At5g07475 At5g07475, Arabidopsis thaliana

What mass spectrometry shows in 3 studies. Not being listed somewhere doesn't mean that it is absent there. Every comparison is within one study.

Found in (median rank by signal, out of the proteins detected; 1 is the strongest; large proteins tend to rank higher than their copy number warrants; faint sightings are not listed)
• root | #2700 of 7800 (2 studies, 2500 to 2900)

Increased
• Arabidopsis thaliana plants; nitrogen starvation vs control with nitrogen, in atg7 knockout: quantified only in atg7 N starvation (n=4)
• Arabidopsis thaliana plants; nitrogen starvation vs control with nitrogen, in atg8 nine-gene mutant: quantified only in atg8 N starvation (n=4)